**Os01g0742300, Os01g0742300 protein in Oryza sativa**

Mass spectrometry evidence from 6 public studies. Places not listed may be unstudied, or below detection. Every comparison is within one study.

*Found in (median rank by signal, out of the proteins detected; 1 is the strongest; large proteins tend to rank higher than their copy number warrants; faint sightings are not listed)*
leaf; rank 1200 of 7000 (4 studies, 810 to 1700)
seed; rank 1400 of 6000 (1 study)
shoot (Oryza sativa with Rhizoctonia solani); rank 1600 of 4300 (1 study)
shoot; rank 1600 of 4300 (1 study)
seedling; rank 2200 of 4200 (1 study)